Title: TGGT1_300200 (Histone H2A), Toxoplasma gondii

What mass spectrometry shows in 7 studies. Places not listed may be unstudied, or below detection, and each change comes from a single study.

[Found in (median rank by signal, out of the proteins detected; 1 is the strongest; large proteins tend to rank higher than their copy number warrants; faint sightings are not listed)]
cultured cells	rank 19 of 2600 (1 study)
tachyzoites	rank 280 of 4400 (3 studies, 55 to 710)

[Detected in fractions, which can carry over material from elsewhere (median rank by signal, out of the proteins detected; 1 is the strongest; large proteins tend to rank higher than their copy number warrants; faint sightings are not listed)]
tachyzoites, exosomes	rank 18 of 320 (1 study)
tachyzoites, cytoskeleton	rank 72 of 980 (1 study)
tachyzoites, vesicle-depleted supernatant	rank 53 of 510 (1 study)
tachyzoites, secreted proteins	rank 84 of 610 (1 study)

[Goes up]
cultured human cells | Toxoplasma gondii infection vs uninfected | quantified only in infected (n=6)